**Zinc finger CW-type PWWP domain protein 1 (Zcwpw1) in Mus musculus**

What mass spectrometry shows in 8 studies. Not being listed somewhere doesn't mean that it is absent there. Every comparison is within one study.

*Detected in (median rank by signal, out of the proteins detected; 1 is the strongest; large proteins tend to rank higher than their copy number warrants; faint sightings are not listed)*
spermatocytes: #390 of 7000 (1 study)
peritoneal exudate cells: #800 of 4700 (1 study)
peritoneal mast cells: #1100 of 4700 (1 study)
testis: #2800 of 7800 (4 studies, 2200 to 5900)
round spermatids: #3400 of 6100 (2 studies, 2900 to 4000)

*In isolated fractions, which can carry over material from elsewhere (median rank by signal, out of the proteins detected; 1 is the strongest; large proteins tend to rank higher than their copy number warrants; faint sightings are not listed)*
leptotene/zygotene spermatocytes, chromatin: #260 of 1700 (1 study)

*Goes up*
sorted male germ cells from mouse testis; round spermatids vs late diplotene spermatocytes: 11x (n=3)

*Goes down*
sorted male germ cells from mouse testis; early pachytene vs zygotene spermatocytes: 1.7x (n=3)
sorted male germ cells from mouse testis; early diplotene vs late pachytene spermatocytes: quantified only in Late pachytene (n=3)
testes of postnatal day 14 mice; Stra8-Cre Rnu11 (U11 snRNA) knockout vs control: 1.7x (n=3)